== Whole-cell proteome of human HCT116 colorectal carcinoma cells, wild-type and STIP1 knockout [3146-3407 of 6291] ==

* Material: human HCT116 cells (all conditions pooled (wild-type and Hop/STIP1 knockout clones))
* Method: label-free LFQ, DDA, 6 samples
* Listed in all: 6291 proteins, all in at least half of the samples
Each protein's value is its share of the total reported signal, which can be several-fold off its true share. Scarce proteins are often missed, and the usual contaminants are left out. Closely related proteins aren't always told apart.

{"gene": "MRPS11", "description": "Small ribosomal subunit protein uS11m", "share (ppm)": 23}
{"gene": "ZMYND8", "description": "Zinc finger MYND-type containing 8", "share (ppm)": 23}
{"gene": "SPAG7", "description": "Sperm-associated antigen 7", "share (ppm)": 23}
{"gene": "TBC1D15", "description": "TBC1 domain family member 15", "share (ppm)": 23}
{"gene": "CFAP298", "description": "Cilia- and flagella-associated protein 298", "share (ppm)": 23}
{"gene": "RNASEH2A", "description": "Ribonuclease H2 subunit A", "share (ppm)": 22}
{"gene": "DUSP12", "description": "Dual specificity protein phosphatase 12", "share (ppm)": 22}
{"gene": "AHNAK2", "description": "Protein AHNAK2", "share (ppm)": 22}
{"gene": "LPCAT1", "description": "Lysophosphatidylcholine acyltransferase 1", "share (ppm)": 22}
{"gene": "SEC61B", "description": "Protein transport protein Sec61 subunit beta", "share (ppm)": 22}
{"gene": "CDCA2", "description": "Cell division cycle-associated protein 2", "share (ppm)": 22}
{"gene": "WDR44", "description": "WD repeat-containing protein 44", "share (ppm)": 22}
{"gene": "IPO8", "description": "Importin-8", "share (ppm)": 22}
{"gene": "BOD1L1", "description": "Biorientation of chromosomes in cell division protein 1-like 1", "share (ppm)": 22}
{"gene": "CPNE2", "description": "Copine-2", "share (ppm)": 22}
{"gene": "ARHGEF10", "description": "Rho guanine nucleotide exchange factor 10", "share (ppm)": 22}
{"gene": "MED4", "description": "Mediator of RNA polymerase II transcription subunit 4", "share (ppm)": 22}
{"gene": "SAP130", "description": "Histone deacetylase complex subunit SAP130", "share (ppm)": 22}
{"gene": "COG1", "description": "Conserved oligomeric Golgi complex subunit 1", "share (ppm)": 22}
{"gene": "MAZ", "description": "Myc-associated zinc finger protein", "share (ppm)": 22}
{"gene": "SVIL", "description": "Supervillin", "share (ppm)": 22}
{"gene": "ATG5", "description": "Autophagy protein 5", "share (ppm)": 22}
{"gene": "NENF", "description": "Neudesin", "share (ppm)": 22}
{"gene": "RSRC2", "description": "Arginine/serine-rich coiled-coil protein 2", "share (ppm)": 22}
{"gene": "WRAP53", "description": "Telomerase Cajal body protein 1", "share (ppm)": 22}
{"gene": "TLE3", "description": "Transducin-like enhancer protein 3", "share (ppm)": 22}
{"gene": "CDC20", "description": "Cell division cycle protein 20 homolog", "share (ppm)": 22}
{"gene": "CARMIL1", "description": "F-actin-uncapping protein LRRC16A", "share (ppm)": 22}
{"gene": "THEM6", "description": "Protein THEM6", "share (ppm)": 22}
{"gene": "BDH1", "description": "D-beta-hydroxybutyrate dehydrogenase, mitochondrial", "share (ppm)": 22}
{"gene": "MTCH1", "description": "Mitochondrial carrier homolog 1", "share (ppm)": 22}
{"gene": "CWC22", "description": "Pre-mRNA-splicing factor CWC22 homolog", "share (ppm)": 22}
{"gene": "ASS1", "description": "Argininosuccinate synthase", "share (ppm)": 22}
{"gene": "AAR2", "description": "Protein AAR2 homolog", "share (ppm)": 22}
{"gene": "AMPD2", "description": "AMP deaminase 2", "share (ppm)": 22}
{"gene": "RINT1", "description": "RAD50-interacting protein 1", "share (ppm)": 22}
{"gene": "UBQLN2", "description": "Ubiquilin-2", "share (ppm)": 22}
{"gene": "SQLE", "description": "Squalene monooxygenase", "share (ppm)": 22}
{"gene": "ELOVL5", "description": "Very long chain fatty acid elongase 5", "share (ppm)": 22}
{"gene": "WDR70", "description": "WD repeat-containing protein 70", "share (ppm)": 22}
{"gene": "AKAP13", "description": "A-kinase anchor protein 13", "share (ppm)": 22}
{"gene": "SELENOO", "description": "Protein adenylyltransferase SelO, mitochondrial", "share (ppm)": 22}
{"gene": "MRPL52", "description": "Large ribosomal subunit protein mL52", "share (ppm)": 22}
{"gene": "MRPL42", "description": "Large ribosomal subunit protein mL42", "share (ppm)": 22}
{"gene": "EHMT1", "description": "Histone-lysine N-methyltransferase EHMT1", "share (ppm)": 22}
{"gene": "TELO2", "description": "Telomere length regulation protein TEL2 homolog", "share (ppm)": 22}
{"gene": "MRPL18", "description": "Large ribosomal subunit protein uL18m", "share (ppm)": 22}
{"gene": "TNFRSF10A", "description": "Tumor necrosis factor receptor superfamily member 10A", "share (ppm)": 22}
{"gene": "NUDT2", "description": "Bis(5'-nucleosyl)-tetraphosphatase [asymmetrical]", "share (ppm)": 22}
{"gene": "FANCD2", "description": "Fanconi anemia group D2 protein", "share (ppm)": 22}
{"gene": "FUCA2", "description": "Plasma alpha-L-fucosidase", "share (ppm)": 22}
{"gene": "MAP7", "description": "Ensconsin", "share (ppm)": 22}
{"gene": "DPM1", "description": "Dolichol-phosphate mannosyltransferase subunit 1", "share (ppm)": 22}
{"gene": "VMP1", "description": "Vacuole membrane protein 1", "share (ppm)": 22}
{"gene": "PTRH1", "description": "Peptidyl-tRNA hydrolase", "share (ppm)": 22}
{"gene": "RAD23A", "description": "UV excision repair protein RAD23 homolog A", "share (ppm)": 22}
{"gene": "TEX10", "description": "Testis-expressed protein 10", "share (ppm)": 22}
{"gene": "LYRM7", "description": "Complex III assembly factor LYRM7", "share (ppm)": 22}
{"gene": "SRSF4", "description": "Serine/arginine-rich splicing factor 4", "share (ppm)": 22}
{"gene": "NT5DC3", "description": "5'-nucleotidase domain-containing protein 3", "share (ppm)": 21}
{"gene": "MRPS14", "description": "Small ribosomal subunit protein uS14m", "share (ppm)": 21}
{"gene": "NCS1", "description": "Neuronal calcium sensor 1", "share (ppm)": 21}
{"gene": "CASK", "description": "Peripheral plasma membrane protein CASK", "share (ppm)": 21}
{"gene": "DAXX", "description": "Death domain-associated protein 6", "share (ppm)": 21}
{"gene": "YTHDC2", "description": "3'-5' RNA helicase YTHDC2", "share (ppm)": 21}
{"gene": "DUSP3", "description": "Dual specificity protein phosphatase 3", "share (ppm)": 21}
{"gene": "EMC2", "description": "ER membrane protein complex subunit 2", "share (ppm)": 21}
{"gene": "CTSH", "description": "Pro-cathepsin H", "share (ppm)": 21}
{"gene": "UBE3C", "description": "Ubiquitin-protein ligase E3C", "share (ppm)": 21}
{"gene": "ARHGAP4", "description": "Rho GTPase-activating protein 4", "share (ppm)": 21}
{"gene": "JUNB", "description": "Transcription factor JunB", "share (ppm)": 21}
{"gene": "FADD", "description": "FAS-associated death domain protein", "share (ppm)": 21}
{"gene": "DSCC1", "description": "Sister chromatid cohesion protein DCC1", "share (ppm)": 21}
{"gene": "PDPK1/PDPK2P", "description": "3-phosphoinositide-dependent protein kinase 1", "share (ppm)": 21}
{"gene": "PDF", "description": "Peptide deformylase, mitochondrial", "share (ppm)": 21}
{"gene": "PUDP", "description": "Pseudouridine-5'-phosphatase", "share (ppm)": 21}
{"gene": "QTRT1", "description": "Queuine tRNA-ribosyltransferase catalytic subunit 1", "share (ppm)": 21}
{"gene": "TMTC3", "description": "Protein O-mannosyl-transferase TMTC3", "share (ppm)": 21}
{"gene": "CTDSPL2", "description": "CTD small phosphatase-like protein 2", "share (ppm)": 21}
{"gene": "SCAMP2", "description": "Secretory carrier-associated membrane protein 2", "share (ppm)": 21}
{"gene": "ANKRD54", "description": "Ankyrin repeat domain-containing protein 54", "share (ppm)": 21}
{"gene": "SLC44A1", "description": "Choline transporter-like protein 1", "share (ppm)": 21}
{"gene": "MAP7D1", "description": "MAP7 domain-containing protein 1", "share (ppm)": 21}
{"gene": "ABCB7", "description": "Iron-sulfur clusters transporter ABCB7, mitochondrial", "share (ppm)": 21}
{"gene": "PTMA", "description": "Prothymosin alpha", "share (ppm)": 21}
{"gene": "SNTB2", "description": "Beta-2-syntrophin", "share (ppm)": 21}
{"gene": "BNIP1", "description": "Vesicle transport protein SEC20", "share (ppm)": 21}
{"gene": "CC2D1A", "description": "Coiled-coil and C2 domain-containing protein 1A", "share (ppm)": 21}
{"gene": "CDKAL1", "description": "Threonylcarbamoyladenosine tRNA methylthiotransferase", "share (ppm)": 21}
{"gene": "CD55", "description": "Complement decay-accelerating factor", "share (ppm)": 21}
{"gene": "FMR1", "description": "Fragile X messenger ribonucleoprotein 1", "share (ppm)": 21}
{"gene": "ZC3H18", "description": "Zinc finger CCCH domain-containing protein 18", "share (ppm)": 21}
{"gene": "CASP8", "description": "Caspase-8", "share (ppm)": 21}
{"gene": "MAPKAPK3", "description": "MAP kinase-activated protein kinase 3", "share (ppm)": 21}
{"gene": "OSBPL9", "description": "Oxysterol-binding protein-related protein 9", "share (ppm)": 21}
{"gene": "AK6", "description": "Adenylate kinase isoenzyme 6", "share (ppm)": 21}
{"gene": "GBA1", "description": "Lysosomal acid glucosylceramidase", "share (ppm)": 21}
{"gene": "NDC80", "description": "Kinetochore protein NDC80 homolog", "share (ppm)": 21}
{"gene": "ASRGL1", "description": "Isoaspartyl peptidase/L-asparaginase", "share (ppm)": 21}
{"gene": "HEATR6", "description": "HEAT repeat-containing protein 6", "share (ppm)": 21}
{"gene": "URI1", "description": "Unconventional prefoldin RPB5 interactor 1", "share (ppm)": 21}
{"gene": "SLC25A12", "description": "Electrogenic aspartate/glutamate antiporter SLC25A12, mitochondrial", "share (ppm)": 21}
{"gene": "AAMP", "description": "Angio-associated migratory cell protein", "share (ppm)": 21}
{"gene": "KMT2A", "description": "Histone-lysine N-methyltransferase 2A", "share (ppm)": 21}
{"gene": "SOX9", "description": "Transcription factor SOX-9", "share (ppm)": 21}
{"gene": "ALG5", "description": "Dolichyl-phosphate beta-glucosyltransferase", "share (ppm)": 21}
{"gene": "GLYR1", "description": "Cytokine-like nuclear factor N-PAC", "share (ppm)": 21}
{"gene": "GOLGA5", "description": "Golgin subfamily A member 5", "share (ppm)": 21}
{"gene": "TSEN34", "description": "tRNA-splicing endonuclease subunit Sen34", "share (ppm)": 21}
{"gene": "MED18", "description": "Mediator of RNA polymerase II transcription subunit 18", "share (ppm)": 21}
{"gene": "CHCHD5", "description": "Coiled-coil-helix-coiled-coil-helix domain-containing protein 5", "share (ppm)": 21}
{"gene": "VPS45", "description": "Vacuolar protein sorting-associated protein 45", "share (ppm)": 21}
{"gene": "BRD8", "description": "Bromodomain-containing protein 8", "share (ppm)": 21}
{"gene": "BAX", "description": "Apoptosis regulator BAX", "share (ppm)": 20}
{"gene": "MRPL9", "description": "Large ribosomal subunit protein bL9m", "share (ppm)": 20}
{"gene": "LRRFIP2", "description": "Leucine-rich repeat flightless-interacting protein 2", "share (ppm)": 20}
{"gene": "CHMP1A", "description": "Charged multivesicular body protein 1a", "share (ppm)": 20}
{"gene": "NARS2", "description": "Asparaginyl-tRNA synthetase", "share (ppm)": 20}
{"gene": "GALNT7", "description": "N-acetylgalactosaminyltransferase 7", "share (ppm)": 20}
{"gene": "ZNF598", "description": "E3 ubiquitin-protein ligase ZNF598", "share (ppm)": 20}
{"gene": "AUP1", "description": "Lipid droplet-regulating VLDL assembly factor AUP1", "share (ppm)": 20}
{"gene": "CDK4", "description": "Cyclin-dependent kinase 4", "share (ppm)": 20}
{"gene": "NCAPG2", "description": "Condensin-2 complex subunit G2", "share (ppm)": 20}
{"gene": "RABEP1", "description": "Rab GTPase-binding effector protein 1", "share (ppm)": 20}
{"gene": "ELMO3", "description": "Engulfment and cell motility protein 3", "share (ppm)": 20}
{"gene": "SORBS3", "description": "Vinexin", "share (ppm)": 20}
{"gene": "RRP7A", "description": "Ribosomal RNA-processing protein 7 homolog A", "share (ppm)": 20}
{"gene": "CRYZL1", "description": "Quinone oxidoreductase-like protein 1", "share (ppm)": 20}
{"gene": "FBXO6", "description": "F-box only protein 6", "share (ppm)": 20}
{"gene": "RPS19BP1", "description": "Active regulator of SIRT1", "share (ppm)": 20}
{"gene": "PUM2", "description": "Pumilio homolog 2", "share (ppm)": 20}
{"gene": "DGCR8", "description": "Microprocessor complex subunit DGCR8", "share (ppm)": 20}
{"gene": "TASOR2", "description": "Protein TASOR 2", "share (ppm)": 20}
{"gene": "PHLDA2", "description": "Pleckstrin homology-like domain family A member 2", "share (ppm)": 20}
{"gene": "MRPL58", "description": "Large ribosomal subunit protein mL62", "share (ppm)": 20}
{"gene": "AFG2B", "description": "ATPase family gene 2 protein homolog B", "share (ppm)": 20}
{"gene": "ARK2N", "description": "Protein ARK2N", "share (ppm)": 20}
{"gene": "TMED1", "description": "Transmembrane emp24 domain-containing protein 1", "share (ppm)": 20}
{"gene": "FAM98A", "description": "Protein FAM98A", "share (ppm)": 20}
{"gene": "TAOK1", "description": "Serine/threonine-protein kinase TAO1", "share (ppm)": 20}
{"gene": "COASY", "description": "Bifunctional coenzyme A synthase", "share (ppm)": 20}
{"gene": "VTI1A", "description": "Vesicle transport through interaction with t-SNAREs homolog 1A", "share (ppm)": 20}
{"gene": "SEC24D", "description": "Protein transport protein Sec24D", "share (ppm)": 20}
{"gene": "LEMD2", "description": "LEM domain-containing protein 2", "share (ppm)": 20}
{"gene": "TSPYL1", "description": "Testis-specific Y-encoded-like protein 1", "share (ppm)": 20}
{"gene": "SHOC2", "description": "Leucine-rich repeat protein SHOC-2", "share (ppm)": 20}
{"gene": "NFATC2IP", "description": "NFATC2-interacting protein", "share (ppm)": 20}
{"gene": "IFITM3", "description": "Interferon-induced transmembrane protein 3", "share (ppm)": 20}
{"gene": "WRAP73", "description": "WD repeat-containing protein WRAP73", "share (ppm)": 20}
{"gene": "TACC1", "description": "Transforming acidic coiled-coil-containing protein 1", "share (ppm)": 20}
{"gene": "USP13", "description": "Ubiquitin carboxyl-terminal hydrolase 13", "share (ppm)": 20}
{"gene": "DDA1", "description": "DET1- and DDB1-associated protein 1", "share (ppm)": 20}
{"gene": "BPNT2", "description": "Golgi-resident adenosine 3',5'-bisphosphate 3'-phosphatase", "share (ppm)": 20}
{"gene": "NDUFC2", "description": "NADH dehydrogenase [ubiquinone] 1 subunit C2", "share (ppm)": 20}
{"gene": "MCRIP1", "description": "Mapk-regulated corepressor-interacting protein 1", "share (ppm)": 20}
{"gene": "DIS3L2", "description": "DIS3-like exonuclease 2", "share (ppm)": 20}
{"gene": "GATD1", "description": "Glutamine amidotransferase-like class 1 domain-containing protein 1", "share (ppm)": 20}
{"gene": "ARPP19", "description": "cAMP-regulated phosphoprotein 19", "share (ppm)": 20}
{"gene": "TMEM109", "description": "Voltage-gated monoatomic cation channel TMEM109", "share (ppm)": 20}
{"gene": "HSD17B11", "description": "Estradiol 17-beta-dehydrogenase 11", "share (ppm)": 20}
{"gene": "FER", "description": "Tyrosine-protein kinase Fer", "share (ppm)": 20}
{"gene": "HSDL1", "description": "Inactive hydroxysteroid dehydrogenase-like protein 1", "share (ppm)": 20}
{"gene": "SLC35B2", "description": "Adenosine 3'-phospho 5'-phosphosulfate transporter 1", "share (ppm)": 20}
{"gene": "MMTAG2", "description": "Multiple myeloma tumor-associated protein 2", "share (ppm)": 20}
{"gene": "SZRD1", "description": "SUZ RNA-binding domain-containing", "share (ppm)": 20}
{"gene": "ID1", "description": "DNA-binding protein inhibitor ID-1", "share (ppm)": 20}
{"gene": "INTS13", "description": "Integrator complex subunit 13", "share (ppm)": 20}
{"gene": "UBL7", "description": "Ubiquitin-like protein 7", "share (ppm)": 20}
{"gene": "PRRC1", "description": "Protein PRRC1", "share (ppm)": 20}
{"gene": "DIP2B", "description": "Disco-interacting protein 2 homolog B", "share (ppm)": 20}
{"gene": "EIF1AD", "description": "Probable RNA-binding protein EIF1AD", "share (ppm)": 20}
{"gene": "SGSH", "description": "N-sulphoglucosamine sulphohydrolase", "share (ppm)": 20}
{"gene": "TTC27", "description": "Tetratricopeptide repeat protein 27", "share (ppm)": 20}
{"gene": "ERLEC1", "description": "Endoplasmic reticulum lectin 1", "share (ppm)": 20}
{"gene": "HTRA2", "description": "Serine protease HTRA2, mitochondrial", "share (ppm)": 20}
{"gene": "SCRN2", "description": "Secernin-2", "share (ppm)": 19}
{"gene": "FOXRED1", "description": "FAD-dependent oxidoreductase domain-containing protein 1", "share (ppm)": 19}
{"gene": "LCLAT1", "description": "Lysocardiolipin acyltransferase 1", "share (ppm)": 19}
{"gene": "DNAJB14", "description": "DnaJ homolog subfamily B member 14", "share (ppm)": 19}
{"gene": "YRDC", "description": "Threonylcarbamoyl-AMP synthase", "share (ppm)": 19}
{"gene": "MAEA", "description": "E3 ubiquitin-protein transferase MAEA", "share (ppm)": 19}
{"gene": "TBCB", "description": "Tubulin-folding cofactor B", "share (ppm)": 19}
{"gene": "SPPL2A", "description": "Signal peptide peptidase-like 2A", "share (ppm)": 19}
{"gene": "CDC42BPA", "description": "Serine/threonine-protein kinase MRCK alpha", "share (ppm)": 19}
{"gene": "PIK3R4", "description": "Phosphoinositide 3-kinase regulatory subunit 4", "share (ppm)": 19}
{"gene": "C5orf22", "description": "UPF0489 protein C5orf22", "share (ppm)": 19}
{"gene": "CLK3", "description": "Dual specificity protein kinase CLK3", "share (ppm)": 19}
{"gene": "PI4K2A", "description": "Phosphatidylinositol 4-kinase type 2-alpha", "share (ppm)": 19}
{"gene": "TIA1", "description": "TIA1 cytotoxic granule associated RNA binding protein", "share (ppm)": 19}
{"gene": "COX7C", "description": "Cytochrome c oxidase subunit 7C, mitochondrial", "share (ppm)": 19}
{"gene": "GPD1L", "description": "Glycerol-3-phosphate dehydrogenase 1-like protein", "share (ppm)": 19}
{"gene": "AKAP9", "description": "A-kinase anchor protein 9", "share (ppm)": 19}
{"gene": "BCAM", "description": "Basal cell adhesion molecule", "share (ppm)": 19}
{"gene": "FAM83H", "description": "Protein FAM83H", "share (ppm)": 19}
{"gene": "CENPV", "description": "Centromere protein V", "share (ppm)": 19}
{"gene": "COMMD8", "description": "COMM domain-containing protein 8", "share (ppm)": 19}
{"gene": "TRAFD1", "description": "TRAF-type zinc finger domain-containing protein 1", "share (ppm)": 19}
{"gene": "MALT1", "description": "Mucosa-associated lymphoid tissue lymphoma translocation protein 1", "share (ppm)": 19}
{"gene": "TXNRD2", "description": "Thioredoxin reductase 2, mitochondrial", "share (ppm)": 19}
{"gene": "ITSN2", "description": "Intersectin-2", "share (ppm)": 19}
{"gene": "MAP2K4", "description": "Dual specificity mitogen-activated protein kinase kinase 4", "share (ppm)": 19}
{"gene": "SMTN", "description": "Smoothelin", "share (ppm)": 19}
{"gene": "TAB1", "description": "TGF-beta-activated kinase 1 and MAP3K7-binding protein 1", "share (ppm)": 19}
{"gene": "RPP40", "description": "Ribonuclease P protein subunit p40", "share (ppm)": 19}
{"gene": "IRGQ", "description": "Immunity-related GTPase family Q protein", "share (ppm)": 19}
{"gene": "EXOSC9", "description": "Exosome complex component RRP45", "share (ppm)": 19}
{"gene": "CCDC59", "description": "Thyroid transcription factor 1-associated protein 26", "share (ppm)": 19}
{"gene": "GPATCH8", "description": "G patch domain-containing protein 8", "share (ppm)": 19}
{"gene": "CRIPT", "description": "Cysteine-rich PDZ-binding protein", "share (ppm)": 19}
{"gene": "CRELD2", "description": "Protein disulfide isomerase CRELD2", "share (ppm)": 19}
{"gene": "SYF2", "description": "Pre-mRNA-splicing factor SYF2", "share (ppm)": 19}
{"gene": "FERMT2", "description": "Fermitin family homolog 2", "share (ppm)": 19}
{"gene": "RRAS", "description": "Ras-related protein R-Ras", "share (ppm)": 19}
{"gene": "CNOT7", "description": "CCR4-NOT transcription complex subunit 7", "share (ppm)": 19}
{"gene": "PHC2", "description": "Polyhomeotic-like protein 2", "share (ppm)": 19}
{"gene": "TAF9", "description": "Transcription initiation factor TFIID subunit 9", "share (ppm)": 19}
{"gene": "GEMIN6", "description": "Gem-associated protein 6", "share (ppm)": 19}
{"gene": "UBR2", "description": "E3 ubiquitin-protein ligase UBR2", "share (ppm)": 19}
{"gene": "PNO1", "description": "RNA-binding protein PNO1", "share (ppm)": 19}
{"gene": "FOCAD", "description": "Focadhesin", "share (ppm)": 19}
{"gene": "MAN2A1", "description": "Alpha-mannosidase 2", "share (ppm)": 19}
{"gene": "TAPBP", "description": "Tapasin", "share (ppm)": 19}
{"gene": "SPCS3", "description": "Signal peptidase complex subunit 3", "share (ppm)": 19}
{"gene": "INTS2", "description": "Integrator complex subunit 2", "share (ppm)": 19}
{"gene": "NDUFB1", "description": "NADH dehydrogenase [ubiquinone] 1 beta subcomplex subunit 1", "share (ppm)": 19}
{"gene": "NAF1", "description": "H/ACA ribonucleoprotein complex non-core subunit NAF1", "share (ppm)": 19}
{"gene": "DERA", "description": "Deoxyribose-phosphate aldolase", "share (ppm)": 19}
{"gene": "PIP4K2A", "description": "Phosphatidylinositol 5-phosphate 4-kinase type-2 alpha", "share (ppm)": 19}
{"gene": "ACYP1", "description": "Acylphosphatase-1", "share (ppm)": 19}
{"gene": "RBBP5", "description": "Retinoblastoma-binding protein 5", "share (ppm)": 19}
{"gene": "MAP2K7", "description": "Dual specificity mitogen-activated protein kinase kinase 7", "share (ppm)": 19}
{"gene": "MED20", "description": "Mediator of RNA polymerase II transcription subunit 20", "share (ppm)": 19}
{"gene": "UNG", "description": "Uracil-DNA glycosylase", "share (ppm)": 19}
{"gene": "NUDT4", "description": "Diphosphoinositol polyphosphate phosphohydrolase 2", "share (ppm)": 19}
{"gene": "ABCB10", "description": "ATP-binding cassette sub-family B member 10, mitochondrial", "share (ppm)": 19}
{"gene": "AARS2", "description": "Alanine--tRNA ligase, mitochondrial", "share (ppm)": 19}
{"gene": "TFDP1", "description": "Transcription factor Dp-1", "share (ppm)": 19}
{"gene": "ATE1", "description": "Arginyl-tRNA--protein transferase 1", "share (ppm)": 19}
{"gene": "FAH", "description": "Fumarylacetoacetase", "share (ppm)": 19}
{"gene": "TNRC6B", "description": "Trinucleotide repeat-containing gene 6B protein", "share (ppm)": 19}
{"gene": "CMC1", "description": "COX assembly mitochondrial protein homolog", "share (ppm)": 19}
{"gene": "IFT56", "description": "Intraflagellar transport protein 56", "share (ppm)": 19}
{"gene": "HDHD2", "description": "Haloacid dehalogenase-like hydrolase domain-containing protein 2", "share (ppm)": 19}
{"gene": "TRIP4", "description": "Activating signal cointegrator 1", "share (ppm)": 19}
{"gene": "EHHADH", "description": "Peroxisomal bifunctional enzyme", "share (ppm)": 18}
{"gene": "SCPEP1", "description": "Retinoid-inducible serine carboxypeptidase", "share (ppm)": 18}
{"gene": "ZC3HC1", "description": "Zinc finger C3HC-type protein 1", "share (ppm)": 18}
{"gene": "SMYD5", "description": "Protein-lysine N-trimethyltransferase SMYD5", "share (ppm)": 18}
{"gene": "ELOA", "description": "Elongin-A", "share (ppm)": 18}
{"gene": "SPECC1L", "description": "Cytospin-A", "share (ppm)": 18}
{"gene": "EIPR1", "description": "EARP and GARP complex-interacting protein 1", "share (ppm)": 18}
{"gene": "C19orf25", "description": "UPF0449 protein C19orf25", "share (ppm)": 18}
{"gene": "QSER1", "description": "Glutamine and serine-rich protein 1", "share (ppm)": 18}
{"gene": "PLAU", "description": "Urokinase-type plasminogen activator", "share (ppm)": 18}
{"gene": "CFAP20", "description": "Cilia- and flagella-associated protein 20", "share (ppm)": 18}
{"gene": "COQ6", "description": "Ubiquinone biosynthesis monooxygenase COQ6, mitochondrial", "share (ppm)": 18}
{"gene": "HACD3", "description": "Very-long-chain (3R)-3-hydroxyacyl-CoA dehydratase 3", "share (ppm)": 18}
{"gene": "SLC38A10", "description": "Solute carrier family 38 member 10", "share (ppm)": 18}
{"gene": "TRIP13", "description": "Pachytene checkpoint protein 2 homolog", "share (ppm)": 18}
{"gene": "PRKCD", "description": "Protein kinase C delta type", "share (ppm)": 18}
{"gene": "FBXL6", "description": "F-box/LRR-repeat protein 6", "share (ppm)": 18}
{"gene": "RFK", "description": "Riboflavin kinase", "share (ppm)": 18}